Primary metabolites detected in maize leaves across a multi-parent breeding population

Leaves were collected from many genetically distinct progeny of CUBIC, a synthetic maize population bred from 24 diverse founder lines, and their polar extracts were profiled by gas chromatography–mass spectrometry after trimethylsilyl derivatization. The panel covers primary metabolites whose identities were confirmed with authentic standards and was built to map the genetic loci that control metabolite levels.

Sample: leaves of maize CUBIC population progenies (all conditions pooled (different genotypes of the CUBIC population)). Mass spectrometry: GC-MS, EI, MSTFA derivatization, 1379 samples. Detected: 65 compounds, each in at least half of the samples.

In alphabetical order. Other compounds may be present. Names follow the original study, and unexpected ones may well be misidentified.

| compound | found in |
| --- | --- |
| 2-Oxoglutaric acid | 1379/1379 |
| Adenosine | 1370/1379 |
| Alanine | 1379/1379 |
| Arabinose | 1343/1379 |
| Ascorbic acid | 1379/1379 |
| Asparagine | 1320/1379 |
| Aspartic acid | 1379/1379 |
| beta-Alanine | 1379/1379 |
| Caffeic acid | 1379/1379 |
| Cellobiose | 1357/1379 |
| Citraconic acid | 1379/1379 |
| Citramalic acid | 1378/1379 |
| Citric acid | 1379/1379 |
| Ethanolamine | 1379/1379 |
| FA 18:3 | 1319/1379 |
| Fructose | 1379/1379 |
| Fumaric acid | 1379/1379 |
| GABA | 1379/1379 |
| Galactinol | 1379/1379 |
| Galactose | 1379/1379 |
| Gentiobiose | 1377/1379 |
| Gluconic acid | 1379/1379 |
| Glucose | 1379/1379 |
| Glucose 6-phosphate | 1379/1379 |
| Glutamic acid | 1379/1379 |
| Glutamine | 1355/1379 |
| Glyceric acid | 1379/1379 |
| Glycerol | 1379/1379 |
| Glycerol 3-phosphate | 1379/1379 |
| Glycine | 1379/1379 |
| Homoserine | 1310/1379 |
| Isocitric acid | 1379/1379 |
| Isoleucine | 1379/1379 |
| Leucine | 1379/1379 |
| Lysine | 1369/1379 |
| Malic acid | 1379/1379 |
| Malonic acid | 1370/1379 |
| Maltose | 1379/1379 |
| Methionine | 1379/1379 |
| Methyl glucopyranoside | 1379/1379 |
| myo-Inositol | 1379/1379 |
| Nicotinic acid | 1379/1379 |
| Ornithine | 1322/1379 |
| Oxaloacetic acid | 1379/1379 |
| Palmitic acid | 1379/1379 |
| Phenylalanine | 1379/1379 |
| Phosphate | 1379/1379 |
| Pipecolic acid | 1379/1379 |
| Proline | 1379/1379 |
| Putrescine | 1327/1379 |
| Pyroglutamic acid | 1379/1379 |
| Pyruvic acid | 1379/1379 |
| Quinic acid | 1379/1379 |
| Raffinose | 1379/1379 |
| Rhamnose | 1379/1379 |
| Serine | 1379/1379 |
| Stearic acid | 1368/1379 |
| Succinic acid | 1379/1379 |
| Sucrose | 1379/1379 |
| Threitol | 1324/1379 |
| Threonic acid | 1377/1379 |
| Threonine | 1379/1379 |
| Trehalose | 1379/1379 |
| Tyramine | 1379/1379 |
| Valine | 1379/1379 |

The list covers core leaf metabolism: TCA cycle acids such as citrate, malate, 2-oxoglutarate and fumarate, free amino acids, and soluble sugars including sucrose, glucose, fructose and raffinose. Quinic acid, caffeic acid and ascorbic acid are also present. The list is not ordered by abundance.